# Uncharacterized protein (A0A1D5PVL8) in Gallus gallus

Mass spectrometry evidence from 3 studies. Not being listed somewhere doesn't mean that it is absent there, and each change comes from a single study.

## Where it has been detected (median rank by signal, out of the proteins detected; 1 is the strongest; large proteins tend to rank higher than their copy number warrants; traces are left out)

DT40 cells: no. 3300 of 6100 (1 study)
bursa of Fabricius (Gallus gallus with Reticuloendotheliosis virus): no. 3400 of 5600 (1 study)

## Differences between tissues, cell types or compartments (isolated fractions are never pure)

migrasomes (collagen) vs cell body — Gallus gallus embryo cells — 1.4x lower (n=3)
migrasomes (trypsin) vs cell body — Gallus gallus embryo cells — 1.9x lower (n=2)